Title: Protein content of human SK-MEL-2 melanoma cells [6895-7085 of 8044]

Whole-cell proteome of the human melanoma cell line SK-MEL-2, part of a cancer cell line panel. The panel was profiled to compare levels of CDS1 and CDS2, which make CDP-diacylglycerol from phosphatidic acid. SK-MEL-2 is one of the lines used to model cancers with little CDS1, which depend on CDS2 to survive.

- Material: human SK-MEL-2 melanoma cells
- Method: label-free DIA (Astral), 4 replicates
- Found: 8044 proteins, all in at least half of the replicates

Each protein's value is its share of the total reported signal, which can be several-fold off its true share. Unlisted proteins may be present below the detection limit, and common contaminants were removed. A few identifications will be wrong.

rank,symbol,accession,description,amount (ppm),found in
6895,PLXNB2,O15031,Plexin-B2,2.8,4/4
6896,BTD,P43251,Biotinidase,2.8,4/4
6897,CCDC14,Q49A88,Coiled-coil domain-containing protein 14,2.8,4/4
6898,SMUG1,Q53HV7,Single-strand selective monofunctional uracil DNA glycosylase,2.8,4/4
6899,HSP90AB3P,Q58FF7,Putative heat shock protein HSP 90-beta-3,2.8,4/4
6900,ZNF507,Q8TCN5,Zinc finger protein 507,2.8,4/4
6901,PCMTD2,Q9NV79,Protein-L-isoaspartate O-methyltransferase domain-containing protein 2,2.8,4/4
6902,COMMD8,Q9NX08,COMM domain-containing protein 8,2.8,3/4
6903,ALMS1,Q8TCU4,Centrosome-associated protein ALMS1,2.8,4/4
6904,SYTL5,Q8TDW5,Synaptotagmin-like protein 5,2.8,4/4
6905,DVL3,Q92997,Segment polarity protein dishevelled homolog DVL-3,2.8,4/4
6906,DROSHA,Q9NRR4,Ribonuclease 3,2.8,4/4
6907,SENP1,Q9P0U3,Sentrin-specific protease 1,2.8,4/4
6908,RNF168,Q8IYW5,E3 ubiquitin-protein ligase RNF168,2.8,4/4
6909,EFCAB14,O75071,EF-hand calcium-binding domain-containing protein 14,2.8,4/4
6910,PTPN18,Q99952,Tyrosine-protein phosphatase non-receptor type 18,2.8,2/4
6911,HERPUD2,Q9BSE4,Homocysteine-responsive endoplasmic reticulum-resident ubiquitin-like domain member 2 protein,2.8,4/4
6912,DNAL1,Q4LDG9,Dynein axonemal light chain 1,2.8,3/4
6913,SGO2,Q562F6,Shugoshin 2,2.8,4/4
6914,KANSL1,Q7Z3B3,KAT8 regulatory NSL complex subunit 1,2.8,4/4
6915,SESN2,P58004,Sestrin-2,2.8,3/4
6916,NEO1,Q92859,Neogenin,2.8,4/4
6917,METTL18,O95568,Histidine protein methyltransferase 1 homolog,2.8,4/4
6918,SLC22A8,Q8TCC7,Organic anion transporter 3,2.8,4/4
6919,XYLB,O75191,Xylulose kinase,2.8,4/4
6920,RGL2,O15211,Ral guanine nucleotide dissociation stimulator-like 2,2.8,3/4
6921,ADCY3,O60266,Adenylate cyclase type 3,2.8,4/4
6922,TFDP1,Q14186,Transcription factor Dp-1,2.8,4/4
6923,NFIX,Q14938,Nuclear factor 1 X-type,2.7,4/4
6924,GTF3C6,Q969F1,General transcription factor 3C polypeptide 6,2.7,4/4
6925,WHR1,P49842,Winged helix repair factor 1,2.7,3/4
6926,SUPT7L,O94864,STAGA complex 65 subunit gamma,2.7,4/4
6927,SNX16,P57768,Sorting nexin-16,2.7,4/4
6928,ITGB8,P26012,Integrin beta-8,2.7,4/4
6929,WDR25,Q64LD2,WD repeat-containing protein 25,2.7,4/4
6930,SMURF2,Q9HAU4,E3 ubiquitin-protein ligase SMURF2,2.7,4/4
6931,PRELID3B,Q9Y3B1,PRELI domain containing protein 3B,2.7,3/4
6932,PLPP2,O43688,Phospholipid phosphatase 2,2.7,4/4
6933,PCGF5,Q86SE9,Polycomb group RING finger protein 5,2.7,4/4
6934,ARID4B,Q4LE39,AT-rich interactive domain-containing protein 4B,2.7,4/4
6935,KLHL42,Q9P2K6,Kelch-like protein 42,2.7,4/4
6936,RASSF3,Q86WH2,Ras association domain-containing protein 3,2.7,4/4
6937,CFAP97,Q9P2B7,Cilia- and flagella-associated protein 97,2.7,4/4
6938,C6orf120,Q7Z4R8,UPF0669 protein C6orf120,2.7,4/4
6939,RASA3,Q14644,Ras GTPase-activating protein 3,2.7,4/4
6940,PNPLA8,Q9NP80,Calcium-independent phospholipase A2-gamma,2.7,4/4
6941,SAPCD2,Q86UD0,Suppressor APC domain-containing protein 2,2.7,4/4
6942,INPP5B,P32019,"Type II inositol 1,4,5-trisphosphate 5-phosphatase",2.7,4/4
6943,APOE,P02649,Apolipoprotein E,2.7,4/4
6944,IRF9,Q00978,Interferon regulatory factor 9,2.7,4/4
6945,SHFL,Q9NUL5,Shiftless antiviral inhibitor of ribosomal frameshifting protein,2.7,4/4
6946,UBE2J2,Q8N2K1,Ubiquitin-conjugating enzyme E2 J2,2.7,4/4
6947,VRK3,Q8IV63,Serine/threonine-protein kinase VRK3,2.7,4/4
6948,CSGALNACT2,Q8N6G5,Chondroitin sulfate N-acetylgalactosaminyltransferase 2,2.7,3/4
6949,PATZ1,Q9HBE1,"POZ-, AT hook-, and zinc finger-containing protein 1",2.7,4/4
6950,ZMIZ2,Q8NF64,Zinc finger MIZ domain-containing protein 2,2.7,4/4
6951,TOMM40L,Q969M1,Mitochondrial import receptor subunit TOM40B,2.7,4/4
6952,DIP2A,Q14689,Disco-interacting protein 2 homolog A,2.7,4/4
6953,TMEM51,Q9NW97,Transmembrane protein 51,2.7,4/4
6954,MYSM1,Q5VVJ2,Deubiquitinase MYSM1,2.7,4/4
6955,MAGI3,Q5TCQ9,"Membrane-associated guanylate kinase, WW and PDZ domain-containing protein 3",2.7,4/4
6956,DIPK1A,Q5T7M9,Divergent protein kinase domain 1A,2.7,4/4
6957,RNF170,Q96K19,E3 ubiquitin-protein ligase RNF170,2.7,4/4
6958,MAGEA12,P43365,Melanoma-associated antigen 12,2.7,4/4
6959,ENTPD1,P49961,Ectonucleoside triphosphate diphosphohydrolase 1,2.7,3/4
6960,TIMM8A,O60220,Mitochondrial import inner membrane translocase subunit Tim8 A,2.6,3/4
6961,ASXL1,Q8IXJ9,Polycomb group protein ASXL1,2.6,4/4
6962,RETREG2,Q8NC44,Reticulophagy regulator 2,2.6,4/4
6963,NCS1,P62166,Neuronal calcium sensor 1,2.6,4/4
6964,SCAPER,Q9BY12,S phase cyclin A-associated protein in the endoplasmic reticulum,2.6,4/4
6965,CLIP4,Q8N3C7,CAP-Gly domain-containing linker protein 4,2.6,4/4
6966,EYA1,Q99502,Protein phosphatase EYA1,2.6,4/4
6967,ITFG1,Q8TB96,T-cell immunomodulatory protein,2.6,4/4
6968,MTF1,Q14872,Metal regulatory transcription factor 1,2.6,4/4
6969,HMGXB4,Q9UGU5,HMG domain-containing protein 4,2.6,3/4
6970,PARP16,Q8N5Y8,Protein mono-ADP-ribosyltransferase PARP16,2.6,4/4
6971,TNRC6A,Q8NDV7,Trinucleotide repeat-containing gene 6A protein,2.6,4/4
6972,SPOP,O43791,Speckle-type POZ protein,2.6,4/4
6973,NABP1,Q96AH0,SOSS complex subunit B2,2.6,4/4
6974,LPGAT1,Q92604,Acyl-CoA:lysophosphatidylglycerol acyltransferase 1,2.6,4/4
6975,JAK2,O60674,Tyrosine-protein kinase JAK2,2.6,4/4
6976,CLK2,P49760,Dual specificity protein kinase CLK2,2.6,4/4
6977,MAST2,Q6P0Q8,Microtubule-associated serine/threonine-protein kinase 2,2.6,4/4
6978,SAMD4A,Q9UPU9,Protein Smaug homolog 1,2.6,4/4
6979,TBC1D1,Q86TI0,TBC1 domain family member 1,2.6,4/4
6980,SENP2,Q9HC62,Sentrin-specific protease 2,2.6,4/4
6981,EMC9,Q9Y3B6,ER membrane protein complex subunit 9,2.6,4/4
6982,RXRA,P19793,Retinoic acid receptor RXR-alpha,2.6,3/4
6983,CAMKK2,Q96RR4,Calcium/calmodulin-dependent protein kinase kinase 2,2.6,4/4
6984,RPS6KC1,Q96S38,Ribosomal protein S6 kinase delta-1,2.6,4/4
6985,UNC119,Q13432,Protein unc-119 homolog A,2.6,4/4
6986,HPS1,Q92902,BLOC-3 complex member HPS1,2.6,4/4
6987,SIPA1L2,Q9P2F8,Signal-induced proliferation-associated 1-like protein 2,2.6,4/4
6988,ADCY9,O60503,Adenylate cyclase type 9,2.6,4/4
6989,PBRM1,Q86U86,Protein polybromo-1,2.6,4/4
6990,PDZD11,Q5EBL8,PDZ domain-containing protein 11,2.5,3/4
6991,EFR3A,Q14156,Protein EFR3 homolog A,2.5,4/4
6992,TBC1D7,Q9P0N9,TBC1 domain family member 7,2.5,4/4
6993,STK17B,O94768,Serine/threonine-protein kinase 17B,2.5,4/4
6994,STK11,Q15831,Serine/threonine-protein kinase STK11,2.5,4/4
6995,ST3GAL2,Q16842,"CMP-N-acetylneuraminate-beta-galactosamide-alpha-2,3-sialyltransferase 2",2.5,4/4
6996,TTC39B,Q5VTQ0,Tetratricopeptide repeat protein 39B,2.5,4/4
6997,LZTR1,Q8N653,Leucine-zipper-like transcriptional regulator 1,2.5,4/4
6998,METTL6,Q8TCB7,tRNA N(3)-cytidine methyltransferase METTL6,2.5,4/4
6999,CD109,Q6YHK3,CD109 antigen,2.5,4/4
7000,EIF2AK3,Q9NZJ5,Eukaryotic translation initiation factor 2-alpha kinase 3,2.5,4/4
7001,POLL,Q9UGP5,DNA polymerase lambda,2.5,4/4
7002,TRAF3,Q13114,TNF receptor-associated factor 3,2.5,4/4
7003,TATDN3,Q17R31,Deoxyribonuclease TATDN3,2.5,3/4
7004,GARRE1,O15063,Granule associated Rac and RHOG effector protein 1,2.5,4/4
7005,PIGO,Q8TEQ8,"GPI ethanolamine phosphate transferase 3, catalytic subunit",2.5,4/4
7006,PHF1,O43189,PHD finger protein 1,2.5,4/4
7007,ABHD5,Q8WTS1,1-acylglycerol-3-phosphate O-acyltransferase ABHD5,2.5,4/4
7008,CAMK1,Q14012,Calcium/calmodulin-dependent protein kinase type 1,2.5,4/4
7009,NADSYN1,Q6IA69,Glutamine-dependent NAD(+) synthetase,2.5,4/4
7010,ERC2,O15083,ERC protein 2,2.5,2/4
7011,DYNC2I1,Q8WVS4,Cytoplasmic dynein 2 intermediate chain 1,2.5,3/4
7012,RBBP8,Q99708,DNA endonuclease RBBP8,2.5,3/4
7013,STEAP1,Q9UHE8,STEAP1 protein,2.5,4/4
7014,UBL3,O95164,Ubiquitin-like protein 3,2.5,3/4
7015,RLF,Q13129,Zinc finger protein Rlf,2.5,4/4
7016,FOXRED2,Q8IWF2,FAD-dependent oxidoreductase domain-containing protein 2,2.5,3/4
7017,PEX19,P40855,Peroxisomal biogenesis factor 19,2.5,4/4
7018,ITGB1BP1,O14713,Integrin beta-1-binding protein 1,2.5,4/4
7019,MED13,Q9UHV7,Mediator of RNA polymerase II transcription subunit 13,2.5,4/4
7020,TEDC1,Q86SX3,Tubulin epsilon and delta complex protein 1,2.5,4/4
7021,SREBF2,Q12772,Sterol regulatory element-binding protein 2,2.5,4/4
7022,FANCG,O15287,Fanconi anemia group G protein,2.5,4/4
7023,SGCB,Q16585,Beta-sarcoglycan,2.5,4/4
7024,UBE3B,Q7Z3V4,Ubiquitin-protein ligase E3B,2.5,4/4
7025,GPATCH2L,Q9NWQ4,G patch domain-containing protein 2-like,2.4,4/4
7026,MAP3K1,Q13233,Mitogen-activated protein kinase kinase kinase 1,2.4,4/4
7027,XRCC3,O43542,DNA repair protein XRCC3,2.4,4/4
7028,USP38,Q8NB14,Ubiquitin carboxyl-terminal hydrolase 38,2.4,4/4
7029,CLSTN1,O94985,Calsyntenin-1,2.4,3/4
7030,IFT172,Q9UG01,Intraflagellar transport protein 172 homolog,2.4,4/4
7031,XPA,P23025,DNA repair protein complementing XP-A cells,2.4,4/4
7032,TNS1,Q9HBL0,Tensin-1,2.4,4/4
7033,RIC1,Q4ADV7,Guanine nucleotide exchange factor subunit RIC1,2.4,4/4
7034,MTMR10,Q9NXD2,Myotubularin-related protein 10,2.4,4/4
7035,TNRC6C,Q9HCJ0,Trinucleotide repeat-containing gene 6C protein,2.4,3/4
7036,ADAM15,Q13444,Disintegrin and metalloproteinase domain-containing protein 15,2.4,4/4
7037,CMPK2,Q5EBM0,"UMP-CMP kinase 2, mitochondrial",2.4,4/4
7038,PAN3,Q58A45,PAN2-PAN3 deadenylation complex subunit PAN3,2.4,3/4
7039,UBE2C,O00762,Ubiquitin-conjugating enzyme E2 C,2.4,4/4
7040,SH3TC2,Q8TF17,SH3 domain and tetratricopeptide repeat-containing protein 2,2.4,4/4
7041,CD70,P32970,CD70 antigen,2.4,2/4
7042,PPP1R16A,Q96I34,Protein phosphatase 1 regulatory subunit 16A,2.4,4/4
7043,CPEB2,Q7Z5Q1,Cytoplasmic polyadenylation element-binding protein 2,2.4,4/4
7044,USP30,Q70CQ3,Ubiquitin carboxyl-terminal hydrolase 30,2.4,4/4
7045,RTEL1,Q9NZ71,Regulator of telomere elongation helicase 1,2.4,4/4
7046,CENPT,Q96BT3,Centromere protein T,2.4,4/4
7047,TTC12,Q9H892,Tetratricopeptide repeat protein 12,2.4,4/4
7048,SLC39A11,Q8N1S5,Zinc transporter ZIP11,2.4,4/4
7049,WWC2,Q6AWC2,Protein WWC2,2.4,4/4
7050,TASP1,Q9H6P5,Threonine aspartase 1,2.4,4/4
7051,MSL1,Q68DK7,Male-specific lethal 1 homolog,2.4,4/4
7052,PARD6G,Q9BYG4,Partitioning defective 6 homolog gamma,2.4,4/4
7053,ZNF444,Q8N0Y2,Zinc finger protein 444,2.4,3/4
7054,KDM5B,Q9UGL1,Lysine-specific demethylase 5B,2.4,4/4
7055,ZDHHC20,Q5W0Z9,Palmitoyltransferase ZDHHC20,2.4,3/4
7056,OIP5,O43482,Protein Mis18-beta,2.4,4/4
7057,ROR1,Q01973,Inactive tyrosine-protein kinase transmembrane receptor ROR1,2.4,3/4
7058,PRXL2C,Q7RTV5,Peroxiredoxin-like 2C,2.4,4/4
7059,PAGR1,Q9BTK6,PAXIP1-associated glutamate-rich protein 1,2.4,4/4
7060,GPANK1,O95872,G patch domain and ankyrin repeat-containing protein 1,2.4,4/4
7061,BNC2,Q6ZN30,Zinc finger protein basonuclin-2,2.4,4/4
7062,SMCR8,Q8TEV9,Guanine nucleotide exchange protein SMCR8,2.4,4/4
7063,BCL7B,Q9BQE9,B-cell CLL/lymphoma 7 protein family member B,2.4,4/4
7064,SSX2IP,Q9Y2D8,Afadin- and alpha-actinin-binding protein,2.3,4/4
7065,DDX12P/DDX11/DDX11L8,Q92771,Putative ATP-dependent DNA helicase DDX12,2.3,4/4
7066,DDX60L,Q5H9U9,Probable ATP-dependent RNA helicase DDX60-like,2.3,4/4
7067,FAAP100,Q0VG06,Fanconi anemia core complex-associated protein 100,2.3,4/4
7068,TBC1D22B,Q9NU19,TBC1 domain family member 22B,2.3,4/4
7069,TRIM37,O94972,E3 ubiquitin-protein ligase TRIM37,2.3,4/4
7070,SCNM1,Q9BWG6,Sodium channel modifier 1,2.3,4/4
7071,PLEKHH1,Q9ULM0,Pleckstrin homology domain-containing family H member 1,2.3,4/4
7072,KLHDC2,Q9Y2U9,Kelch domain-containing protein 2,2.3,4/4
7073,L3MBTL3,Q96JM7,Lethal(3)malignant brain tumor-like protein 3,2.3,4/4
7074,TBC1D14,Q9P2M4,TBC1 domain family member 14,2.3,4/4
7075,PCDHGA1/PCDHGB6/PCDHGC3/…,Q9Y5H4,Protocadherin gamma-A1,2.3,2/4
7076,JMJD4,Q9H9V9,2-oxoglutarate and iron-dependent oxygenase JMJD4,2.3,4/4
7077,GGNBP2,Q9H3C7,Gametogenetin-binding protein 2,2.3,4/4
7078,ATAD2B,Q9ULI0,ATPase family AAA domain-containing protein 2B,2.3,4/4
7079,FAM76B,Q5HYJ3,Protein FAM76B,2.3,4/4
7080,ARHGAP26,Q9UNA1,Rho GTPase-activating protein 26,2.3,4/4
7081,CNEP1R1,Q8N9A8,Nuclear envelope phosphatase-regulatory subunit 1,2.3,4/4
7082,CUEDC1,Q9NWM3,CUE domain-containing protein 1,2.3,4/4
7083,GON4L,Q3T8J9,GON-4-like protein,2.3,3/4
7084,BBS2,Q9BXC9,BBSome complex member BBS2,2.3,3/4
7085,MYBL2,P10244,Myb-related protein B,2.3,3/4